== Uncharacterized protein (PF3D7_0304900), Plasmodium falciparum [Q9NLB6] ==

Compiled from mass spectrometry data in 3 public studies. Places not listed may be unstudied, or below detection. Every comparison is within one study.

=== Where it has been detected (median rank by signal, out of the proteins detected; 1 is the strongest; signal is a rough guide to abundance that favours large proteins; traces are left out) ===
* cultured cells; no. 2300 of 3800 (2 studies, 2300 to 2400)
* gametocytes; no. 2500 of 4300 (1 study)
* asexual blood stage (Plasmodium falciparum with Homo sapiens); no. 3700 of 5900 (1 study)